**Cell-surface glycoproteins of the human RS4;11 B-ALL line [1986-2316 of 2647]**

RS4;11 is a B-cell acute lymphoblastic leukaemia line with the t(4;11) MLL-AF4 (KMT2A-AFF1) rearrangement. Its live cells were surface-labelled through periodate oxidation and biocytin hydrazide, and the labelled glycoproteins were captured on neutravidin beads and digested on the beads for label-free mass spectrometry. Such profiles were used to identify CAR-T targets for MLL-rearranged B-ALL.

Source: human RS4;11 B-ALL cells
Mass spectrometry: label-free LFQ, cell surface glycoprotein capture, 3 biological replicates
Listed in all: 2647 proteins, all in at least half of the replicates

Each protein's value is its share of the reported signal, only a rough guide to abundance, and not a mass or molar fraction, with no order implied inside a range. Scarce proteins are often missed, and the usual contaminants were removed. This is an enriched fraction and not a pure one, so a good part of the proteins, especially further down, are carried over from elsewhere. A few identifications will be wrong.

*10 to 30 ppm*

| symbol | protein name | annotated in |
| --- | --- | --- |
| AARS2 | Alanine--tRNA ligase, mitochondrial | mitochondrion |
| ABCD1 | ATP-binding cassette sub-family D member 1 | peroxisome and mitochondrion |
| ABCF3 | ATP-binding cassette sub-family F member 3 |  |
| ABHD16A | Phosphatidylserine lipase ABHD16A | membrane |
| ACAD8 | Isobutyryl-CoA dehydrogenase, mitochondrial | mitochondrion |
| ACSL1 | Long-chain-fatty-acid--CoA ligase 1 | mitochondrion and peroxisome |
| ACTR1B | Beta-centractin | cytoplasm and cytoskeleton |
| ACVR1 | Activin receptor type-1 | membrane |
| ADPGK | ADP-dependent glucokinase | secreted |
| ADSL | Adenylosuccinate lyase |  |
| AIP | AH receptor-interacting protein | cytoplasm |
| ALG3 | Dol-P-Man:Man(5)GlcNAc(2)-PP-Dol alpha-1,3-mannosyltransferase | endoplasmic reticulum |
| ALG6 | Dolichyl pyrophosphate Man9GlcNAc2 alpha-1,3-glucosyltransferase | endoplasmic reticulum |
| ALG8 | Dolichyl pyrophosphate Glc1Man9GlcNAc2 alpha-1,3-glucosyltransferase | endoplasmic reticulum |
| APBB1IP | Amyloid beta A4 precursor protein-binding family B member 1-interacting protein | cell membrane and cell projection |
| ARAF | Serine/threonine-protein kinase A-Raf |  |
| ARHGEF6 | Rho guanine nucleotide exchange factor 6 | cell projection and lamellipodium |
| ARMC6 | Armadillo repeat-containing protein 6 |  |
| ARPC2 | Actin-related protein 2/3 complex subunit 2 | cytoplasm and cytoskeleton |
| ATL2 | Atlastin-2 | endoplasmic reticulum |
| ATP2A3 | Sarcoplasmic/endoplasmic reticulum calcium ATPase 3 | nucleus and endoplasmic reticulum |
| ATP5F1D | ATP synthase F(1) complex subunit delta, mitochondrial | mitochondrion |
| ATPAF2 | ATP synthase mitochondrial F1 complex assembly factor 2 | mitochondrion |
| ATRX | Transcriptional regulator ATRX | nucleus and chromosome |
| AUP1 | Lipid droplet-regulating VLDL assembly factor AUP1 | endoplasmic reticulum and lipid droplet |
| B3GAT3 | Galactosylgalactosylxylosylprotein 3-beta-glucuronosyltransferase 3 | Golgi |
| BAZ2A | Bromodomain adjacent to zinc finger domain protein 2A | nucleus and nucleolus |
| BCAS2 | Pre-mRNA-splicing factor SPF27 | nucleus and nucleolus |
| BCKDHA | 2-oxoisovalerate dehydrogenase subunit alpha, mitochondrial | mitochondrion |
| BCR | Breakpoint cluster region protein | postsynaptic density and cell projection |
| BLM | RecQ-like DNA helicase BLM | nucleus |
| BMI1 | Polycomb complex protein BMI-1 | nucleus and cytoplasm |
| BPNT2 | Golgi-resident adenosine 3',5'-bisphosphate 3'-phosphatase | Golgi |
| BRD1 | Bromodomain-containing protein 1 | nucleus and chromosome |
| BYSL | Bystin | cytoplasm and nucleus |
| CALHM2 | Calcium homeostasis modulator protein 2 | cell membrane |
| CAP1 | Adenylyl cyclase-associated protein 1 | cell membrane |
| CAPNS1 | Calpain small subunit 1 | cytoplasm and cell membrane |
| CCNT1 | Cyclin-T1 | nucleus |
| CD83 | CD83 antigen | membrane |
| CDH4 | Cadherin-4 | cell membrane |
| CDK4 | Cyclin-dependent kinase 4 | cytoplasm and nucleus |
| CDK9 | Cyclin-dependent kinase 9 | nucleus and cytoplasm |
| CDS2 | Phosphatidate cytidylyltransferase 2 | endoplasmic reticulum |
| CDYL | Chromodomain Y-like protein | nucleus and chromosome |
| CERK | Ceramide kinase | cytoplasm and cell membrane |
| CHD2 | Chromodomain-helicase-DNA-binding protein 2 | nucleus |
| CHD7 | Chromodomain-helicase-DNA-binding protein 7 | nucleus and nucleolus |
| CHEK1 | Serine/threonine-protein kinase Chk1 | nucleus and chromosome |
| CHORDC1 | Cysteine and histidine-rich domain-containing protein 1 |  |
| CLN3 | Battenin | lysosome and late endosome |
| CMSS1 | Protein CMSS1 |  |
| CNDP2 | Cytosolic non-specific dipeptidase | cytoplasm |
| CNNM2 | Metal transporter CNNM2 | cell membrane |
| CORO7 | Coronin-7 | Golgi and cytoplasmic vesicle |
| COX15 | Heme A synthase COX15 | mitochondrion |
| CR1 | Complement receptor type 1 | membrane |
| CRNKL1 | Crooked neck-like protein 1 | nucleus |
| CSK | Tyrosine-protein kinase CSK | cytoplasm and cell membrane |
| CSNK1G3 | Casein kinase I isoform gamma-3 | cytoplasm |
| CSNK2B | Casein kinase II subunit beta | nucleus |
| CUL5 | Cullin-5 | nucleus |
| CYRIB | CYFIP-related Rac1 interactor B | membrane and mitochondrion |
| DARS2 | Aspartate--tRNA ligase, mitochondrial | mitochondrion |
| DCP1A | mRNA-decapping enzyme 1A | cytoplasm and p-body |
| DDX27 | Probable ATP-dependent RNA helicase DDX27 | nucleus and nucleolus |
| DDX42 | ATP-dependent RNA helicase DDX42 | cytoplasm and nucleus |
| DERL2 | Derlin-2 | endoplasmic reticulum |
| DHRS7 | Dehydrogenase/reductase SDR family member 7 | endoplasmic reticulum |
| DIDO1 | Death-inducer obliterator 1 | cytoplasm and nucleus |
| DMAC2 | Distal membrane-arm assembly complex protein 2 | mitochondrion |
| DNAJC7 | DnaJ homolog subfamily C member 7 | cytoplasm and nucleus |
| DPP7 | Dipeptidyl peptidase 2 | lysosome and cytoplasmic vesicle |
| DRG1 | Developmentally-regulated GTP-binding protein 1 | nucleus and cytoplasm |
| DYNC1LI1 | Cytoplasmic dynein 1 light intermediate chain 1 | cytoplasm and chromosome |
| EHMT1 | Histone-lysine N-methyltransferase EHMT1 | nucleus and chromosome |
| EIF3M | Eukaryotic translation initiation factor 3 subunit M | cytoplasm |
| ELAPOR2 | Endosome/lysosome-associated apoptosis and autophagy regulator family member 2 | cell membrane |
| ELMO1 | Engulfment and cell motility protein 1 | cytoplasm and cell membrane |
| ELOVL1 | Very long chain fatty acid elongase 1 | endoplasmic reticulum |
| ELP3 | Elongator complex protein 3 | cytoplasm and nucleus |
| EMC7 | Endoplasmic reticulum membrane protein complex subunit 7 | endoplasmic reticulum |
| EP400 | E1A-binding protein p400 | nucleus |
| ERAL1 | GTPase Era, mitochondrial | mitochondrion |
| F10 | Coagulation factor X | secreted |
| FAM234B | Protein FAM234B | membrane and Golgi |
| FAM98B | Protein FAM98B | nucleus and cytoplasm |
| FAR1 | Fatty acyl-CoA reductase 1 | peroxisome |
| FASTKD1 | FAST kinase domain-containing protein 1, mitochondrial | mitochondrion |
| FDFT1 | Squalene synthase | endoplasmic reticulum |
| FIP1L1 | Pre-mRNA 3'-end-processing factor FIP1 | nucleus |
| FKBP5 | Peptidyl-prolyl cis-trans isomerase FKBP5 | cytoplasm and nucleus |
| FKBP8 | Peptidyl-prolyl cis-trans isomerase FKBP8 | mitochondrion |
| FYN | Tyrosine-protein kinase Fyn | cytoplasm and nucleus |
| GAK | Cyclin-G-associated kinase | cytoplasm and perinuclear region |
| GAPVD1 | GTPase-activating protein and VPS9 domain-containing protein 1 | membrane and endosome |
| GBF1 | Golgi-specific brefeldin A-resistance guanine nucleotide exchange factor 1 | Golgi and endoplasmic reticulum |
| GDI2 | Rab GDP dissociation inhibitor beta | cytoplasm and membrane |
| GET4 | Golgi to ER traffic protein 4 homolog | cytoplasm and cytosol |
| GLB1 | Beta-galactosidase | lysosome and cytoplasm |
| GNAI1 | Guanine nucleotide-binding protein G(i) subunit alpha-1 | nucleus and cytoplasm |
| GPC1 | Glypican-1 | cell membrane and endosome |
| GPT2 | Alanine aminotransferase 2 |  |
| GPX4 | Phospholipid hydroperoxide glutathione peroxidase GPX4 | mitochondrion and cytoplasm |
| GRHPR | Glyoxylate reductase/hydroxypyruvate reductase |  |
| GRK2 | Beta-adrenergic receptor kinase 1 | cytoplasm and cell membrane |
| GRK6 | G protein-coupled receptor kinase 6 | membrane |
| GSTK1 | Glutathione S-transferase kappa 1 | peroxisome |
| H1-3 | Histone H1.3 | nucleus and chromosome |
| HABP2 | Factor VII-activating protease | secreted |
| HARS2 | Histidine--tRNA ligase, mitochondrial | mitochondrion |
| HCLS1 | Hematopoietic lineage cell-specific protein | membrane and cytoplasm |
| HDLBP | Vigilin | cytoplasm and nucleus |
| HPRT1 | Hypoxanthine-guanine phosphoribosyltransferase | cytoplasm |
| HSD17B11 | Estradiol 17-beta-dehydrogenase 11 | endoplasmic reticulum and lipid droplet |
| HVCN1 | Voltage-gated hydrogen channel 1 | cell membrane and apical cell membrane |
| HYAL2 | Hyaluronidase-2 | cell membrane |
| ICMT | Protein-S-isoprenylcysteine O-methyltransferase | endoplasmic reticulum |
| IDH3G | Isocitrate dehydrogenase [NAD] subunit gamma, mitochondrial | mitochondrion |
| IFITM3/IFITM1 | Interferon-induced transmembrane protein 3 | cell membrane and late endosome membrane |
| IL3RA | Interleukin-3 receptor subunit alpha | cell membrane |
| IL6ST | Interleukin-6 receptor subunit beta | cell membrane and secreted |
| ILK | Scaffold protein ILK | cell junction and focal adhesion |
| ILVBL | 2-hydroxyacyl-CoA lyase 2 | endoplasmic reticulum |
| INTS11 | Integrator complex subunit 11 | nucleus and cytoplasm |
| INTS3 | Integrator complex subunit 3 | nucleus and cytoplasm |
| INTS4 | Integrator complex subunit 4 | nucleus and cytoplasm |
| ISG15 | Ubiquitin-like protein ISG15 | cytoplasm and secreted |
| KCNMA1 | Calcium-activated potassium channel subunit alpha-1 | cell membrane |
| KDM3B | Lysine-specific demethylase 3B | nucleus |
| KIDINS220 | Kinase D-interacting substrate of 220 kDa | membrane and late endosome |
| KIF11 | Kinesin-like protein KIF11 | cytoplasm and cytoskeleton |
| KIF2C | Kinesin-like protein KIF2C | cytoplasm and cytoskeleton |
| KIFC1 | Kinesin-like protein KIFC1 | nucleus and cytoplasm |
| KNTC1 | Kinetochore-associated protein 1 | cytoplasm and nucleus |
| LAMTOR1 | Ragulator complex protein LAMTOR1 | lysosome and late endosome membrane |
| LEF1 | Lymphoid enhancer-binding factor 1 | nucleus |
| LENG8 | Leukocyte receptor cluster member 8 |  |
| LGALS8 | Galectin-8 | cytoplasmic vesicle and cytoplasm |
| LILRB2 | Leukocyte immunoglobulin-like receptor subfamily B member 2 | cell membrane |
| LMBRD2 | G-protein coupled receptor-associated protein LMBRD2 | cell membrane |
| LMNA | Prelamin-A/C | nucleus and nucleoplasm |
| LPAR5 | Lysophosphatidic acid receptor 5 | cell membrane |
| LPCAT3 | Lysophospholipid acyltransferase 5 | endoplasmic reticulum |
| LRRFIP1 | Leucine-rich repeat flightless-interacting protein 1 | nucleus and cytoplasm |
| LRTM2 | Leucine-rich repeat and transmembrane domain-containing protein 2 | membrane |
| MAD2L1 | Mitotic spindle assembly checkpoint protein MAD2A | nucleus and chromosome |
| MAGOHB/MAGOH | Protein mago nashi homolog 2 | nucleus |
| MAP2K7 | Dual specificity mitogen-activated protein kinase kinase 7 | nucleus and cytoplasm |
| MARCKSL1 | MARCKS-related protein | cytoplasm and cytoskeleton |
| MED23 | Mediator of RNA polymerase II transcription subunit 23 | nucleus |
| MIS18BP1 | Mis18-binding protein 1 | nucleus and chromosome |
| MLH1 | DNA mismatch repair protein Mlh1 | nucleus and chromosome |
| MPC2 | Mitochondrial pyruvate carrier 2 | mitochondrion |
| MPDU1 | Mannose-P-dolichol utilization defect 1 protein | membrane |
| MRPL1 | Large ribosomal subunit protein uL1m | mitochondrion |
| MRPL14 | Large ribosomal subunit protein uL14m | mitochondrion |
| MRPL32 | Large ribosomal subunit protein bL32m | mitochondrion |
| MRPL51 | Large ribosomal subunit protein mL51 | mitochondrion |
| MRPS18A | Large ribosomal subunit protein mL66 | mitochondrion |
| MRPS28 | Small ribosomal subunit protein bS1m | mitochondrion |
| MRPS30 | Large ribosomal subunit protein mL65 | mitochondrion |
| MSTO1 | Protein misato homolog 1 | mitochondrion and cytoplasm |
| MTCL1 | Microtubule cross-linking factor 1 | lateral cell membrane and apical cell membrane |
| MTF2 | Metal-response element-binding transcription factor 2 | nucleus |
| MYO1C | Unconventional myosin-Ic | cytoplasm and nucleus |
| NAGA | Alpha-N-acetylgalactosaminidase | lysosome |
| NCAM2 | Neural cell adhesion molecule 2 | cell membrane |
| NCAPG2 | Condensin-2 complex subunit G2 | nucleus |
| NDUFA7 | NADH dehydrogenase [ubiquinone] 1 alpha subcomplex subunit 7 | mitochondrion |
| NDUFB6 | NADH dehydrogenase [ubiquinone] 1 beta subcomplex subunit 6 | mitochondrion |
| NELFB | Negative elongation factor B | nucleus |
| NEPRO | Nucleolus and neural progenitor protein | nucleus and nucleolus |
| NKAP | NF-kappa-B-activating protein | nucleus |
| NOL10 | Nucleolar protein 10 | nucleus and nucleolus |
| NOM1 | Nucleolar MIF4G domain-containing protein 1 | nucleus and nucleolus |
| NOP14 | Nucleolar protein 14 | nucleus and nucleolus |
| NSDHL | Sterol-4-alpha-carboxylate 3-dehydrogenase, decarboxylating | endoplasmic reticulum and lipid droplet |
| NUBP2 | Cytosolic Fe-S cluster assembly factor NUBP2 | nucleus and cytoplasm |
| NUDT11/NUDT10/NUDT4 | Diphosphoinositol polyphosphate phosphohydrolase 3-beta | cytoplasm |
| NUP62 | Nuclear pore glycoprotein p62 | nucleus and nuclear pore complex |
| OGT | UDP-N-acetylglucosamine--peptide N-acetylglucosaminyltransferase 110 kDa subunit | nucleus and cytoplasm |
| OLA1 | Obg-like ATPase 1 | cytoplasm and nucleus |
| OSBP | Oxysterol-binding protein 1 | cytoplasm and cytosol |
| P2RY11 | P2Y purinoceptor 11 | cell membrane |
| P4HA1 | Prolyl 4-hydroxylase subunit alpha-1 | endoplasmic reticulum |
| PATZ1 | POZ-, AT hook-, and zinc finger-containing protein 1 | nucleus |
| PCDHGC3 | Protocadherin gamma-C3 | cell membrane |
| PCMTD2 | Protein-L-isoaspartate O-methyltransferase domain-containing protein 2 | cytoplasm |
| PGAM1/PGAM2 | Phosphoglycerate mutase 1 |  |
| PGRMC1 | Membrane-associated progesterone receptor component 1 | microsome membrane and smooth endoplasmic reticulum membrane |
| PGRMC2 | Membrane-associated progesterone receptor component 2 | membrane and nucleus |
| PIK3R4 | Phosphoinositide 3-kinase regulatory subunit 4 | late endosome and cytoplasmic vesicle |
| PITRM1 | Presequence protease, mitochondrial | mitochondrion |
| PLAU | Urokinase-type plasminogen activator | secreted |
| PLP2 | Proteolipid protein 2 | membrane |
| PLRG1 | Pleiotropic regulator 1 | nucleus |
| PML | Protein PML | nucleus and nucleoplasm |
| PMM2 | Phosphomannomutase 2 | cytoplasm |
| POGLUT1 | Protein O-glucosyltransferase 1 | endoplasmic reticulum |
| POLDIP3 | Polymerase delta-interacting protein 3 | nucleus and cytoplasm |
| POLR2E | DNA-directed RNA polymerases I, II, and III subunit RPABC1 | nucleus and nucleolus |
| POLR2L | DNA-directed RNA polymerases I, II, and III subunit RPABC5 | nucleus and nucleolus |
| PON2 | Serum paraoxonase/arylesterase 2 | membrane |
| PPAN | Suppressor of SWI4 1 homolog | nucleus and nucleolus |
| PPM1G | Protein phosphatase 1G | cytoplasm and membrane |
| PPP1R18 | Phostensin | cytoplasm and cytoskeleton |
| PPP2R5D | Serine/threonine-protein phosphatase 2A 56 kDa regulatory subunit delta isoform | cytoplasm and nucleus |
| PPP6R1 | Serine/threonine-protein phosphatase 6 regulatory subunit 1 | cytoplasm |
| PPP6R3 | Serine/threonine-protein phosphatase 6 regulatory subunit 3 | cytoplasm and nucleus |
| PRDX5 | Peroxiredoxin-5, mitochondrial | mitochondrion and cytoplasm |
| PRKCD | Protein kinase C delta type | cytoplasm and perinuclear region |
| PSMB1 | Proteasome subunit beta type-1 | cytoplasm and nucleus |
| PSMD7 | 26S proteasome non-ATPase regulatory subunit 7 |  |
| PSMD8 | 26S proteasome non-ATPase regulatory subunit 8 |  |
| PTGR3 | Prostaglandin reductase 3 | peroxisome |
| PTPRB | Receptor-type tyrosine-protein phosphatase beta | membrane |
| PUM1 | Pumilio homolog 1 | cytoplasm and p-body |
| PWP2 | Periodic tryptophan protein 2 homolog | nucleus and nucleolus |
| RAB27A | Ras-related protein Rab-27A | membrane and melanosome |
| RAB5A | Ras-related protein Rab-5A | cell membrane and early endosome membrane |
| RABL6 | Rab-like protein 6 | cytoplasm and nucleus |
| RAE1 | mRNA export factor RAE1 | cytoplasm and nucleus |
| RAI1 | Retinoic acid-induced protein 1 | cytoplasm and nucleus |
| RBBP6 | E3 ubiquitin-protein ligase RBBP6 | nucleus and nucleolus |
| RBBP7 | Histone-binding protein RBBP7 | nucleus |
| RBM22 | Pre-mRNA-splicing factor RBM22 | nucleus and cytoplasm |
| RBM28 | RNA-binding protein 28 | nucleus and nucleolus |
| RBM5 | RNA-binding protein 5 | nucleus |
| RCSD1 | CapZ-interacting protein |  |
| RDH11 | Retinol dehydrogenase 11 | endoplasmic reticulum |
| RGMB | Repulsive guidance molecule B | cell membrane and membrane raft |
| RHBDF2 | Inactive rhomboid protein 2 | endoplasmic reticulum and cell membrane |
| RNF130 | E3 ubiquitin-protein ligase RNF130 | membrane and cytoplasm |
| RPL22L1 | Ribosomal protein eL22-like |  |
| RPL26L1 | Ribosomal protein uL24-like |  |
| RPS15 | Small ribosomal subunit protein uS19 | cytoplasm |
| RPS19 | Small ribosomal subunit protein eS19 | cytoplasm and nucleus |
| RPS19BP1 | Active regulator of SIRT1 | nucleus and nucleolus |
| RPTOR | Regulatory-associated protein of mTOR | lysosome and cytoplasm |
| RRAGA/RRAGB | Ras-related GTP-binding protein A | cytoplasm and nucleus |
| RRAGC/RRAGD | Ras-related GTP-binding protein C | cytoplasm and nucleus |
| RRAS2 | Ras-related protein R-Ras2 | cell membrane and Golgi |
| RRP8 | Ribosomal RNA-processing protein 8 | nucleus and nucleolus |
| SART1 | U4/U6.U5 tri-snRNP-associated protein 1 | nucleus |
| SCFD1 | Sec1 family domain-containing protein 1 | cytoplasm and endoplasmic reticulum |
| SDF4 | 45 kDa calcium-binding protein | Golgi and cytoplasm |
| SEC23B | Protein transport protein Sec23B | cytoplasmic vesicle and copii-coated vesicle membrane |
| SERINC1 | Serine incorporator 1 | endoplasmic reticulum |
| SGPL1 | Sphingosine-1-phosphate lyase 1 | endoplasmic reticulum |
| SIGLEC10 | Sialic acid-binding Ig-like lectin 10 | cell membrane and secreted |
| SKP1 | S-phase kinase-associated protein 1 |  |
| SLC12A4 | Solute carrier family 12 member 4 | cell membrane |
| SLC15A4 | Solute carrier family 15 member 4 | lysosome and endosome membrane |
| SLC22A16 | Solute carrier family 22 member 16 | cell membrane |
| SLC25A32 | Solute carrier family 25 member 32 | mitochondrion |
| SLC35B2 | Adenosine 3'-phospho 5'-phosphosulfate transporter 1 | Golgi |
| SLC37A4 | Glucose-6-phosphate exchanger SLC37A4 | endoplasmic reticulum |
| SLC4A11 | Solute carrier family 4 member 11 | cell membrane and basolateral cell membrane |
| SLCO4A1 | Solute carrier organic anion transporter family member 4A1 | cell membrane |
| SLFN5 | Schlafen family member 5 |  |
| SMC6 | Structural maintenance of chromosomes protein 6 | nucleus and chromosome |
| SNAP23 | Synaptosomal-associated protein 23 | cell membrane and synapse |
| SNTB2 | Beta-2-syntrophin | membrane and cytoplasmic vesicle |
| SORT1 | Sortilin | Golgi and endosome membrane |
| SP1 | Transcription factor Sp1 | nucleus and cytoplasm |
| SRPK1 | SRSF protein kinase 1 | cytoplasm and nucleus |
| STK10 | Serine/threonine-protein kinase 10 | cell membrane |
| STOM | Stomatin | cell membrane and cytoplasm |
| SUCLG2 | Succinate--CoA ligase [GDP-forming] subunit beta, mitochondrial | mitochondrion |
| SYK | Tyrosine-protein kinase SYK | cell membrane and cytoplasm |
| TASOR | Protein TASOR | nucleus and chromosome |
| TBL2 | Transducin beta-like protein 2 |  |
| TCERG1 | Transcription elongation regulator 1 | nucleus |
| TESC | Calcineurin B homologous protein 3 | nucleus and cytoplasm |
| TGOLN2 | Trans-Golgi network integral membrane protein 2 | cell membrane and Golgi |
| THOC6 | THO complex subunit 6 | nucleus |
| TIMM21 | Mitochondrial import inner membrane translocase subunit Tim21 | mitochondrion |
| TK1 | Thymidine kinase, cytosolic | cytoplasm |
| TMED1 | Transmembrane emp24 domain-containing protein 1 | cell membrane and endoplasmic reticulum |
| TMED4 | Transmembrane emp24 domain-containing protein 4 | endoplasmic reticulum |
| TMEM106B | Transmembrane protein 106B | late endosome membrane and lysosome |
| TMEM117 | Transmembrane protein 117 | cell membrane |
| TMEM126B | Complex I assembly factor TMEM126B, mitochondrial | mitochondrion |
| TMEM186 | Transmembrane protein 186 | mitochondrion |
| TMEM214 | Transmembrane protein 214 | endoplasmic reticulum |
| TMEM245 | Transmembrane protein 245 | membrane |
| TMT1A | Thiol S-methyltransferase TMT1A | lipid droplet and endoplasmic reticulum |
| TNFRSF10A | Tumor necrosis factor receptor superfamily member 10A | cell membrane and membrane raft |
| TONSL | Tonsoku-like protein | nucleus and chromosome |
| TOR1A | Torsin-1A | endoplasmic reticulum and nucleus |
| TP53RK | EKC/KEOPS complex subunit TP53RK | cytoplasm and nucleus |
| TPI1 | Triosephosphate isomerase | cytoplasm |
| TRMT1L | tRNA (guanine(27)-N(2))-dimethyltransferase | nucleus and nucleolus |
| TSPAN33 | Tetraspanin-33 | cell membrane and cell junction |
| TTLL12 | Tubulin--tyrosine ligase-like protein 12 | cytoplasm and midbody |
| TUBB2B | Tubulin beta-2B chain | cytoplasm and cytoskeleton |
| TXNL1 | Thioredoxin-like protein 1 | cytoplasm and nucleus |
| TYK2 | Non-receptor tyrosine-protein kinase TYK2 |  |
| UBA2 | SUMO-activating enzyme subunit 2 | cytoplasm and nucleus |
| UBE3A | Ubiquitin-protein ligase E3A | cytoplasm and nucleus |
| UCHL1 | Ubiquitin carboxyl-terminal hydrolase isozyme L1 | cytoplasm and endoplasmic reticulum |
| UPF2 | Regulator of nonsense transcripts 2 | cytoplasm and perinuclear region |
| USP11 | Ubiquitin carboxyl-terminal hydrolase 11 | nucleus and cytoplasm |
| USP24 | Ubiquitin carboxyl-terminal hydrolase 24 |  |
| VAPB | Vesicle-associated membrane protein-associated protein B/C | endoplasmic reticulum |
| VAT1 | Synaptic vesicle membrane protein VAT-1 homolog | cytoplasm and mitochondrion |
| VRK1 | Serine/threonine-protein kinase VRK1 | nucleus and cytoplasm |
| WARS1 | Tryptophan--tRNA ligase, cytoplasmic | cytoplasm |
| WDHD1 | WD repeat and HMG-box DNA-binding protein 1 | nucleus and nucleoplasm |
| WDR18 | WD repeat-containing protein 18 | nucleus and nucleolus |
| WDR3 | WD repeat-containing protein 3 | nucleus and nucleolus |
| WDR5 | WD repeat-containing protein 5 | nucleus |
| WDR70 | WD repeat-containing protein 70 |  |
| WDR75 | WD repeat-containing protein 75 | nucleus and nucleolus |
| WDR76 | WD repeat-containing protein 76 |  |
| WDR77 | Methylosome protein WDR77 | nucleus and cytoplasm |
| WDR82 | WD repeat-containing protein 82 | nucleus and chromosome |
| WRNIP1 | ATPase WRNIP1 | nucleus and cytoplasm |
| YARS2 | Tyrosine--tRNA ligase, mitochondrial | mitochondrion |
| YTHDF1 | YTH domain-containing family protein 1 | cytoplasm and p-body |
| YWHAH | 14-3-3 protein eta |  |
| ZC3HAV1L | Zinc finger CCCH-type antiviral protein 1-like |  |
| ZEB2 | Zinc finger E-box-binding homeobox 2 | nucleus and chromosome |
| ZNF146 | Zinc finger protein OZF | nucleus |
| ZNF281 | Zinc finger protein 281 | nucleus |
| ZNF3 | Zinc finger protein 3 | nucleus |
| ZNF579 | Zinc finger protein 579 | nucleus |
| ZNF622 | Cytoplasmic 60S subunit biogenesis factor ZNF622 | cytoplasm and nucleus |
| ZNF687 | Zinc finger protein 687 | cytoplasm and nucleus |
| ZRANB2 | Zinc finger Ran-binding domain-containing protein 2 | nucleus |